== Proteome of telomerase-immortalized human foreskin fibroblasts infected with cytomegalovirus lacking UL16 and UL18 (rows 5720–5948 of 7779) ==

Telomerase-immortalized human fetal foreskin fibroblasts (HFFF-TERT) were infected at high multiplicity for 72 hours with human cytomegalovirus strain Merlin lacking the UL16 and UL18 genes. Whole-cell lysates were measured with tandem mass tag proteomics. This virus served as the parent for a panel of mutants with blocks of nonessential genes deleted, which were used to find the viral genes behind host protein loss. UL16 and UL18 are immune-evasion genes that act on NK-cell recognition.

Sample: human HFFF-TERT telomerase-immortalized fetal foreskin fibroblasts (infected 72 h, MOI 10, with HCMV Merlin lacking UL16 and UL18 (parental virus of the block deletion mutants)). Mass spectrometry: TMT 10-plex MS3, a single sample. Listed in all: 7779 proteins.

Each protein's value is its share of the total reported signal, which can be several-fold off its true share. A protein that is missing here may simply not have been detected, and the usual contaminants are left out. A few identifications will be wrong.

- UDP-N-acetylglucosamine transferase subunit ALG13 (ALG13)	22 ppm
- Nucleosome assembly protein 1-like 5 (NAP1L5)	22 ppm
- Protein ARV1 (ARV1)	22 ppm
- Vacuolar protein sorting-associated protein 37A (VPS37A)	22 ppm
- Acyl carrier protein, mitochondrial (NDUFAB1)	22 ppm
- WD repeat-containing protein 35 (WDR35)	22 ppm
- Serine dehydratase-like (SDSL)	22 ppm
- 5-taurinomethyluridine-[tRNA] synthase subunit MTO1, mitochondrial (MTO1)	22 ppm
- Protein UL136 (UL136) from Human cytomegalovirus	22 ppm
- Protein diaphanous homolog 3 (DIAPH3)	22 ppm
- Unique short US6 glycoprotein (US6) from Human cytomegalovirus	22 ppm
- Interleukin-1 receptor antagonist protein (IL1RN)	22 ppm
- L-fucose kinase (FCSK)	22 ppm
- Mitochondrial ribosome-associated GTPase 2 (MTG2)	22 ppm
- Sphingolipid delta(4)-desaturase DES1 (DEGS1)	22 ppm
- ER degradation-enhancing alpha-mannosidase-like protein 1 (EDEM1)	22 ppm
- Cyclin-L1 (CCNL1)	22 ppm
- Cytochrome c oxidase subunit 7B, mitochondrial (COX7B)	22 ppm
- PAN2-PAN3 deadenylation complex catalytic subunit PAN2 (PAN2)	22 ppm
- Protein-tyrosine sulfotransferase 1 (TPST1)	22 ppm
- DNA excision repair protein ERCC-6 (ERCC6)	22 ppm
- Centrosomal protein of 170 kDa protein B (CEP170B)	22 ppm
- Sentrin-specific protease 1 (SENP1)	22 ppm
- Lymphoid-specific helicase (HELLS)	22 ppm
- von Willebrand factor A domain-containing protein 5A (VWA5A)	22 ppm
- BRD4-interacting chromatin-remodeling complex-associated protein (BICRA)	22 ppm
- Sentrin-specific protease 6 (SENP6)	22 ppm
- Peroxisomal ATPase PEX6 (PEX6)	22 ppm
- Protein YIPF6 (YIPF6)	22 ppm
- BPTF-associated chromatin complex component 1 (BACC1)	22 ppm
- Selenoprotein M (SELENOM)	22 ppm
- E3 ubiquitin-protein ligase CBL (CBL)	22 ppm
- N-alpha-acetyltransferase 20 (NAA20)	22 ppm
- Receptor expression-enhancing protein 6 (REEP6)	22 ppm
- EKC/KEOPS complex subunit TPRKB (TPRKB)	22 ppm
- Serine/threonine-protein kinase D2 (PRKD2)	22 ppm
- Zinc finger protein 428 (ZNF428)	22 ppm
- Collectin-12 (COLEC12)	22 ppm
- Occludin (OCLN)	22 ppm
- EF-hand calcium-binding domain-containing protein 14 (EFCAB14)	22 ppm
- Large ribosomal subunit protein bL35m (MRPL35)	22 ppm
- NADH-ubiquinone oxidoreductase chain 1 (MT-ND1)	22 ppm
- Cyclic AMP-dependent transcription factor ATF-7 (ATF7)	22 ppm
- DDB1- and CUL4-associated factor 11 (DCAF11)	22 ppm
- General transcription factor 3C polypeptide 2 (GTF3C2)	22 ppm
- Mitogen-activated protein kinase kinase kinase kinase 3 (MAP4K3)	22 ppm
- Collagen and calcium-binding EGF domain-containing protein 1 (CCBE1)	22 ppm
- Tumor necrosis factor receptor superfamily member 10A (TNFRSF10A)	22 ppm
- O-phosphoseryl-tRNA(Sec) selenium transferase (SEPSECS)	22 ppm
- Endoplasmic reticulum mannosyl-oligosaccharide 1,2-alpha-mannosidase (MAN1B1)	22 ppm
- DNA damage-binding protein 2 (DDB2)	22 ppm
- Headcase protein homolog (HECA)	22 ppm
- Gametogenetin-binding protein 2 (GGNBP2)	22 ppm
- NACHT, LRR and PYD domains-containing protein 1 (NLRP1)	22 ppm
- Mothers against decapentaplegic homolog 7 (SMAD7)	22 ppm
- Lysine-specific demethylase 4B (KDM4B)	22 ppm
- tRNA methyltransferase 10 homolog A (TRMT10A)	22 ppm
- Peroxisomal trans-2-enoyl-CoA reductase (PECR)	22 ppm
- Ubiquitin-conjugating enzyme E2 D3 (UBE2D3)	22 ppm
- Chromodomain-helicase-DNA-binding protein 1-like (CHD1L)	22 ppm
- Di-N-acetylchitobiase (CTBS)	22 ppm
- TBC1 domain family member 22A (TBC1D22A)	22 ppm
- LIM domain kinase 2 (LIMK2)	22 ppm
- Phospholipid transfer protein C2CD2L (C2CD2L)	22 ppm
- Uncharacterized protein C1orf122 (C1orf122)	21 ppm
- Protein S100-P (S100P)	21 ppm
- Mitogen-activated protein kinase kinase kinase 3 (MAP3K3)	21 ppm
- Immunoglobulin-like and fibronectin type III domain-containing protein 1 (IGFN1)	21 ppm
- Transcription factor IIIB 90 kDa subunit (BRF1)	21 ppm
- NADH dehydrogenase [ubiquinone] 1 alpha subcomplex subunit 3 (NDUFA3)	21 ppm
- mRNA decay activator protein ZFP36 (ZFP36)	21 ppm
- 1-acyl-sn-glycerol-3-phosphate acyltransferase alpha (AGPAT1)	21 ppm
- RNA-binding motif protein, X-linked 2 (RBMX2)	21 ppm
- Regulator of cell cycle RGCC (RGCC)	21 ppm
- Glutaredoxin-2, mitochondrial (GLRX2)	21 ppm
- Zinc finger and BTB domain-containing protein 40 (ZBTB40)	21 ppm
- F-box/LRR-repeat protein 19 (FBXL19)	21 ppm
- Uncharacterized protein UL92 (UL92) from Human cytomegalovirus	21 ppm
- Oxidoreductase NAD-binding domain-containing protein 1 (OXNAD1)	21 ppm
- Reticulophagy regulator 2 (RETREG2)	21 ppm
- Origin recognition complex subunit 4 (ORC4)	21 ppm
- Dynein axonemal light chain 1 (DNAL1)	21 ppm
- Mitochondrial fission regulator 1 (MTFR1)	21 ppm
- NAD kinase 2, mitochondrial (NADK2)	21 ppm
- Cell adhesion molecule 4 (CADM4)	21 ppm
- Teashirt homolog 3 (TSHZ3)	21 ppm
- KAT8 regulatory NSL complex subunit 1 (KANSL1)	21 ppm
- Ankyrin repeat and SOCS box protein 6 (ASB6)	21 ppm
- BolA-like protein 3 (BOLA3)	21 ppm
- Tubulin gamma-1 chain (TUBG1)	21 ppm
- Serine/threonine-protein phosphatase 2A 56 kDa regulatory subunit beta isoform (PPP2R5B)	21 ppm
- GTP-binding protein RAD (RRAD)	21 ppm
- Sterol regulatory element-binding protein cleavage-activating protein (SCAP)	21 ppm
- G2/mitotic-specific cyclin-B1 (CCNB1)	21 ppm
- Beta-1,3-galactosyl-O-glycosyl-glycoprotein beta-1,6-N-acetylglucosaminyltransferase 4 (GCNT4)	21 ppm
- Large ribosomal subunit protein mL55 (MRPL55)	21 ppm
- Mitochondrial mRNA pseudouridine synthase RPUSD3 (RPUSD3)	21 ppm
- Transmembrane and ubiquitin-like domain-containing protein 1 (TMUB1)	21 ppm
- Proteasome maturation protein (POMP)	21 ppm
- AP-4 complex accessory subunit Tepsin (TEPSIN)	21 ppm
- RNA-binding motif protein, X-linked-like-3 (RBMXL3)	21 ppm
- Scavenger receptor class B member 1 (SCARB1)	21 ppm
- Solute carrier family 35 member F6 (SLC35F6)	21 ppm
- Ferry endosomal RAB5 effector complex subunit 3 (FERRY3)	21 ppm
- Arylsulfatase K (ARSK)	21 ppm
- Angiotensin-converting enzyme (ACE)	21 ppm
- Protein RL1 (RL1) from Human cytomegalovirus	21 ppm
- Biogenesis of lysosome-related organelles complex 1 subunit 5 (BLOC1S5)	21 ppm
- F-box only protein 9 (FBXO9)	21 ppm
- Small ribosomal subunit protein mS33 (MRPS33)	21 ppm
- Gamma-interferon-inducible lysosomal thiol reductase (IFI30)	21 ppm
- Transmembrane protein 185B (TMEM185B)	21 ppm
- Polypeptide N-acetylgalactosaminyltransferase 3 (GALNT3)	21 ppm
- Arrestin domain-containing protein 1 (ARRDC1)	21 ppm
- Membrane-bound transcription factor site-1 protease (MBTPS1)	21 ppm
- Cytokine receptor-like factor 1 (CRLF1)	21 ppm
- HAUS augmin-like complex subunit 3 (HAUS3)	21 ppm
- Collagen alpha-5(IV) chain (COL4A5)	21 ppm
- Putative E3 ubiquitin-protein ligase UNKL (UNKL)	21 ppm
- Glycerol-3-phosphate acyltransferase 4 (GPAT4)	21 ppm
- Transcription initiation factor TFIID subunit 11 (TAF11)	21 ppm
- Prefoldin subunit 4 (PFDN4)	21 ppm
- Coiled-coil domain-containing protein 117 (CCDC117)	21 ppm
- Carbonic anhydrase 13 (CA13)	21 ppm
- Protoporphyrinogen oxidase (PPOX)	21 ppm
- Condensin-2 complex subunit H2 (NCAPH2)	21 ppm
- UPF0449 protein C19orf25 (C19orf25)	21 ppm
- ATP-dependent RNA helicase DHX33 (DHX33)	21 ppm
- Ferroptosis suppressor protein 1 (AIFM2)	21 ppm
- G patch domain-containing protein 2 (GPATCH2)	21 ppm
- Protein FAM8A1 (FAM8A1)	21 ppm
- Transmembrane protein 59 (TMEM59)	21 ppm
- Checkpoint protein HUS1 (HUS1)	21 ppm
- Angiomotin-like protein 2 (AMOTL2)	21 ppm
- Solute carrier family 12 member 9 (SLC12A9)	21 ppm
- Phosphatidylinositol 4-phosphate 5-kinase type-1 alpha (PIP5K1A)	21 ppm
- Cysteine/serine-rich nuclear protein 1 (CSRNP1)	21 ppm
- Refilin-B (RFLNB)	21 ppm
- ADP-ribosylation factor-like protein 2-binding protein (ARL2BP)	21 ppm
- Deoxyribonuclease TATDN3 (TATDN3)	21 ppm
- Large ribosomal subunit protein bL32m (MRPL32)	21 ppm
- Calcium uptake protein 2, mitochondrial (MICU2)	21 ppm
- Myocardial zonula adherens protein (MYZAP)	21 ppm
- Prostamide/prostaglandin F synthase (PRXL2B)	21 ppm
- Mitochondrial thiamine pyrophosphate carrier (SLC25A19)	21 ppm
- Serine/threonine-protein phosphatase 2A regulatory subunit B'' subunit gamma (PPP2R3C)	21 ppm
- Transcription initiation factor TFIID subunit 10 (TAF10)	20 ppm
- DnaJ homolog subfamily B member 5 (DNAJB5)	20 ppm
- Neuroguidin (NGDN)	20 ppm
- Endothelin-converting enzyme 1 (ECE1)	20 ppm
- 5-hydroxymethyl-dUMP N-hydrolase (DNPH1)	20 ppm
- Calcium-activated potassium channel subunit alpha-1 (KCNMA1)	20 ppm
- E3 ubiquitin-protein ligase SIAH1 (SIAH1)	20 ppm
- Pre-rRNA-processing protein TSR2 homolog (TSR2)	20 ppm
- Lipid droplet-associated hydrolase (LDAH)	20 ppm
- Prenylated Rab acceptor protein 1 (RABAC1)	20 ppm
- Ubiquinone biosynthesis protein COQ9, mitochondrial (COQ9)	20 ppm
- Tetratricopeptide repeat protein 39A (TTC39A)	20 ppm
- Vitamin K epoxide reductase complex subunit 1 (VKORC1)	20 ppm
- Golgin subfamily A member 7 (GOLGA7)	20 ppm
- Probable splicing factor YJU2B (YJU2B)	20 ppm
- tRNA wybutosine-synthesizing protein 5 (TYW5)	20 ppm
- Divergent protein kinase domain 1A (DIPK1A)	20 ppm
- Ubiquitin-conjugating enzyme E2 T (UBE2T)	20 ppm
- GAS2-like protein 1 (GAS2L1)	20 ppm
- Dynein light chain Tctex-type 1 (DYNLT1)	20 ppm
- Transmembrane and coiled-coil domain-containing protein 3 (TMCO3)	20 ppm
- PTB domain-containing engulfment adapter protein 1 (GULP1)	20 ppm
- Volume-regulated anion channel subunit LRRC8C (LRRC8C)	20 ppm
- Ubiquitin-ribosomal protein eL40 fusion protein (UBA52)	20 ppm
- Abnormal spindle-like microcephaly-associated protein (ASPM)	20 ppm
- Succinate dehydrogenase assembly factor 2, mitochondrial (SDHAF2)	20 ppm
- [Pyruvate dehydrogenase (acetyl-transferring)] kinase isozyme 2, mitochondrial (PDK2)	20 ppm
- Disks large homolog 3 (DLG3)	20 ppm
- Zinc finger protein 579 (ZNF579)	20 ppm
- CCAAT/enhancer-binding protein gamma (CEBPG)	20 ppm
- Versican core protein (VCAN)	20 ppm
- DNA-directed RNA polymerase II subunit RPB11-a (POLR2J)	20 ppm
- Nectin-2 (NECTIN2)	20 ppm
- Ubiquitin-associated and SH3 domain-containing protein B (UBASH3B)	20 ppm
- Calcium-binding protein 39-like (CAB39L)	20 ppm
- CLK4-associating serine/arginine rich protein (CLASRP)	20 ppm
- DNA polymerase epsilon subunit 3 (POLE3)	20 ppm
- Probable ATP-dependent RNA helicase DDX60 (DDX60)	20 ppm
- Zinc finger protein 787 (ZNF787)	20 ppm
- Diacylglycerol kinase delta (DGKD)	20 ppm
- Non-structural maintenance of chromosomes element 1 homolog (NSMCE1)	20 ppm
- Integrin beta-like protein 1 (ITGBL1)	20 ppm
- BBSome complex member BBS7 (BBS7)	20 ppm
- ADP-ribosylation factor-like protein 15 (ARL15)	20 ppm
- Guided entry of tail-anchored proteins factor 1 (GET1)	20 ppm
- Scinderin (SCIN)	20 ppm
- M-phase phosphoprotein 6 (MPHOSPH6)	20 ppm
- Protein MEMO1 (MEMO1)	20 ppm
- Mitogen-activated protein kinase 13 (MAPK13)	20 ppm
- START domain-containing protein 10 (STARD10)	20 ppm
- Collagen alpha-1(III) chain (COL3A1)	20 ppm
- Beta-glucuronidase (GUSB)	20 ppm
- T-box transcription factor TBX3 (TBX3)	20 ppm
- Cell cycle checkpoint protein RAD1 (RAD1)	20 ppm
- PRA1 family protein 2 (PRAF2)	20 ppm
- ETS-related transcription factor Elf-1 (ELF1)	20 ppm
- Ribosomal protein eL22-like (RPL22L1)	20 ppm
- Polyhomeotic-like protein 2 (PHC2)	20 ppm
- Motile sperm domain-containing protein 1 (MOSPD1)	20 ppm
- Protein SERAC1 (SERAC1)	20 ppm
- Codanin-1 (CDAN1)	20 ppm
- DNA polymerase delta subunit 4 (POLD4)	20 ppm
- AP-5 complex subunit mu-1 (AP5M1)	20 ppm
- Cytoplasmic tRNA 2-thiolation protein 1 (CTU1)	20 ppm
- Poly(rC)-binding protein 4 (PCBP4)	20 ppm
- Ribulose-phosphate 3-epimerase (RPE)	20 ppm
- RING-box protein 2 (RNF7)	20 ppm
- Small ribosomal subunit protein uS14m (MRPS14)	20 ppm
- Mitoguardin 1 (MIGA1)	20 ppm
- Ubinuclein-2 (UBN2)	20 ppm
- Guanine nucleotide exchange protein SMCR8 (SMCR8)	20 ppm
- Myeloid leukemia factor 1 (MLF1)	20 ppm
- Zinc-regulated GTPase metalloprotein activator 1A (ZNG1A)	20 ppm
- Zinc finger protein 410 (ZNF410)	20 ppm
- Protein FAM76A (FAM76A)	20 ppm
- Angiopoietin-related protein 2 (ANGPTL2)	20 ppm
- Major centromere autoantigen B (CENPB)	20 ppm
- ADP-ribosylation factor-like protein 6-interacting protein 1 (ARL6IP1)	20 ppm
- GATOR2 complex protein WDR24 (WDR24)	20 ppm
- Zinc finger protein 143 (ZNF143)	20 ppm
- Protein zyg-11 homolog B (ZYG11B)	20 ppm
- Protein SLFN14 (SLFN14)	20 ppm
- Phosphatidylserine synthase 1 (PTDSS1)	20 ppm